Title: Cand1 – Cullin-associated NEDD8-dissociated protein 1, Rattus norvegicus

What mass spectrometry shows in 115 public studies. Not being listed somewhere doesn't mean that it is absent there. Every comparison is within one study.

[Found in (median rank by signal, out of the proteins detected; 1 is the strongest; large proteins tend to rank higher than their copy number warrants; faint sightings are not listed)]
- spermatids  no. 29 of 4200 (1 study)
- spermatocytes  no. 33 of 4300 (1 study)
- RCS cells  no. 41 of 3400 (1 study)
- neurointermediate lobe of pituitary  no. 82 of 7400 (2 studies, 70 to 94)
- Sertoli cells  no. 86 of 4400 (1 study)
- lateral septum  no. 80 of 3800 (1 study)
- INS-1E cells  no. 120 of 6300 (2 studies, 33 to 210)
- PC12 cells  no. 95 of 3600 (3 studies, 88 to 500)
- cardiomyocyte-neuron co-culture  no. 85 of 2500 (1 study)
- heart primordium  no. 150 of 7200 (1 study)
- oligodendrocyte precursor cells  no. 110 of 3400 (1 study)
- left atrium  no. 140 of 5600 (1 study)
- primitive heart tube  no. 170 of 7100 (1 study)
- right atrium  no. 160 of 5700 (1 study)
- medial amygdala  no. 160 of 4500 (1 study)
- INS-1 832/13 cells  no. 130 of 3200 (1 study)
- cardiac fibroblasts  no. 130 of 2800 (1 study)
- medial prefrontal cortex  no. 170 of 4500 (1 study)
- cardiomyocytes  no. 160 of 3500 (4 studies, 140 to 1200)
- hippocampus  no. 180 of 4200 (10 studies, middle half 160 to 260)
- cultured neuronal cells  no. 250 of 6300 (1 study)
- nucleus accumbens  no. 250 of 5900 (2 studies, 110 to 390)
- ovary  no. 170 of 2400 (1 study)
- cortical neurons  no. 210 of 3300 (2 studies, 160 to 260)
- astrocytes  no. 170 of 2200 (2 studies, 170 to 180)
- left ventricle  no. 280 of 5400 (1 study)
- neocortex  no. 230 of 3300 (1 study)
- testis  no. 230 of 3000 (4 studies, 120 to 240)
- frontal cortex  no. 320 of 5800 (2 studies, 100 to 530)
- trigeminal ganglion  no. 300 of 4800 (1 study)
- cerebellar white matter  no. 300 of 4900 (1 study)
- biotube graft  no. 180 of 1600 (1 study)
- INS-1 cells  no. 330 of 5000 (1 study)
- cerebellum molecular layer  no. 350 of 5100 (1 study)
- prostate  no. 310 of 3900 (1 study)
- brain  no. 320 of 3200 (9 studies, middle half 140 to 370)
- right ventricle  no. 370 of 3200 (2 studies, 240 to 500)
- C6 cells  no. 220 of 1100 (2 studies, 150 to 290)
- thymus  no. 430 of 3800 (1 study)
- spinal cord  no. 530 of 5500 (4 studies, 490 to 800)
- cerebral cortex  no. 470 of 3900 (1 study)
- lung  no. 550 of 5100 (3 studies, 470 to 650)
- spinal dorsal horn  no. 330 of 1700 (1 study)
- bronchoalveolar lavage fluid  no. 260 of 1100 (1 study)
- heart ventricle  no. 400 of 2100 (1 study)
- NR8383 cells  no. 570 of 3700 (2 studies, 370 to 760)
- R28 cells  no. 670 of 4200 (1 study)
- retina  no. 270 of 690 (1 study)
- NR8383 macrophages  no. 380 of 1300 (1 study)
- colon  no. 460 of 1800 (1 study)
- heart left ventricle  no. 630 of 3300 (4 studies, 170 to 1000)
- liver  no. 610 of 3000 (14 studies, middle half 480 to 750)
- ependymal cells  no. 400 of 1100 (1 study)
- submandibular gland  no. 810 of 4700 (1 study)
- glomerulus  no. 940 of 6200 (1 study)
- spleen  no. 630 of 2600 (1 study)
- heart  no. 720 of 3100 (12 studies, middle half 580 to 840)
- kidney  no. 840 of 4000 (6 studies, 750 to 1100)
- atrial cardiomyocytes  no. 900 of 4400 (1 study)
- cochlea  no. 640 of 2000 (1 study)
- bone marrow mesenchymal stromal cells  no. 1300 of 7300 (1 study)
- blood  no. 640 of 1400 (1 study)
- kidney tubules  no. 1300 of 5900 (1 study)
- visual cortex  no. 810 of 1900 (1 study)
- primary hepatocytes  no. 890 of 2200 (1 study)
- skeletal muscle  no. 980 of 2600 (2 studies, 890 to 1100)
- liver microtissues  no. 600 of 880 (1 study)
- cerebrospinal fluid  no. 650 of 990 (1 study)
- urine  no. 1100 of 1900 (1 study)

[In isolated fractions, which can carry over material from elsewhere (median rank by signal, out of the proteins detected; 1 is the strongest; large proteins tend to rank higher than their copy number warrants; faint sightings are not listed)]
- INS-1E cells, cytoplasm  no. 85 of 6800 (1 study)
- NR8383 macrophages, culture medium  no. 25 of 540 (1 study)
- cultured neurons, membranes  no. 54 of 2300 (1 study)
- frontal cortex, synaptosomes  no. 170 of 6700 (1 study)
- cultured neuronal cells, culture medium  no. 120 of 2900 (1 study)
- PC12 cells, culture medium  no. 110 of 1900 (1 study)
- L6 myoblasts, membranes  no. 260 of 6200 (1 study)
- hippocampus, synaptoneurosomes  no. 210 of 3800 (1 study)
- prefrontal cortex, non-synaptic mitochondria  no. 110 of 960 (1 study)
- hippocampus, synaptosomes  no. 170 of 2100 (1 study)
- neonatal ventricular myocytes, culture medium  no. 130 of 620 (1 study)
- striatum, membranes  no. 260 of 2400 (1 study)
- spermatids, manchette  no. 450 of 1700 (1 study)
- INS-1E cells, membranes  no. 1900 of 9300 (1 study)
- INS-1E cells, nucleus  no. 2700 of 9300 (1 study)

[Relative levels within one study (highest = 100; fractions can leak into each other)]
- testis 100, brain 61, lung 29, liver 22, down to skeletal muscle 10
- testis 100, lung 36, kidney 29, skeletal muscle 18
- testis 100, brain 64, kidney 29, liver 28
- fractions of INS-1E cells: cytoplasm 100, whole 35, membranes 3, nucleus 2

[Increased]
- heart tissue of rats; 15 days vs day of myocardial infarction, untreated: 2.4x (n=3)

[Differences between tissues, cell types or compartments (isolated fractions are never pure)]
- Rattus norvegicus; brain vs liver: 2.4x higher (n=3)
- femoral bone tissue of rats; defect callus with scaffold vs contralateral bone, diabetic rats, 21 days: 1.5x lower (n=4)
- Rattus norvegicus INS-1E cells; cytoplasm vs total lysate: 2.1x higher (n=3)
- Rattus norvegicus INS-1E cells; membrane fraction vs total lysate: 15x lower (n=3)
- Rattus norvegicus INS-1E cells; nucleus vs total lysate: 20x lower (n=3)
- heart tissue of rats; left atrium vs left ventricle: 1.6x higher (n=3)
- Rattus norvegicus; liver vs brain: 2.9x lower (n=8, technical repeats)
- Rattus norvegicus; skeletal muscle vs liver, both fresh frozen: 3.4x lower (n=4)
- Rattus norvegicus; testis vs liver, both fresh frozen: 3.9x higher (n=4)
- Rattus norvegicus; testis vs kidney: 3.6x higher (n=4)
- Rattus norvegicus; testis vs liver: 2.9x higher (n=3)